**Col10a1 (Collagen alpha-1(X) chain) in Mus musculus**

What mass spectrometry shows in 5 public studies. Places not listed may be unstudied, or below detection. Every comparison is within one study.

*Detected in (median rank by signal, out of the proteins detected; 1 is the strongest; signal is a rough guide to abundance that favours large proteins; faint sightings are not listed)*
blood plasma | no. 690 of 2400 (1 study)
cochlea | no. 540 of 1500 (1 study)
forepaw | no. 900 of 3500 (1 study)
nucleus pulposus | no. 1000 of 4300 (1 study)
trachea | no. 570 of 1300 (1 study)

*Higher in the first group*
cochleae of male BALB/c mice vs cochleae of adult male BALB/c mice; neonatal vs normal-hearing adult: quantified only in Neonate (n=3)